== Pseudomonas aeruginosa Methyl-accepting chemotaxis protein McpA (mcpA) [Q9I6V2] ==

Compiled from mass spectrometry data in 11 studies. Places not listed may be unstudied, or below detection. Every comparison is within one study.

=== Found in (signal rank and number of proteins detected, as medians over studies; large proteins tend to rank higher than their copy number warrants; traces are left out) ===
- cultured cells (Pseudomonas aeruginosa with Pseudomonas phage phiKZ); #870 of 3300 (1 study)
- cultured cells; #1600 of 3100 (8 studies, middle half 1200 to 1700)
- cultured cells (Pseudomonas aeruginosa with Pseudomonas phage WCHPA-P1); #2100 of 3400 (1 study)

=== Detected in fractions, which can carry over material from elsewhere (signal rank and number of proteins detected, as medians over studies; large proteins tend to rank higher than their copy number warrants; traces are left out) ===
- cultured cells, membranes; #580 of 3600 (1 study)

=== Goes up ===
- Pseudomonas aeruginosa clinical isolate LESB58 grown in cation-adjusted Mueller-Hinton broth; hydrogen peroxide (2 h) vs untreated 2 h control: 1.9x (n=4)

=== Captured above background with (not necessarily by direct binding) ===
- probe-labelled, biotin-enriched proteins from Pseudomonas aeruginosa PAO1 cells; heme probe IW39 vs DMSO, cells grown in minimal medium: 2.4x (n=4)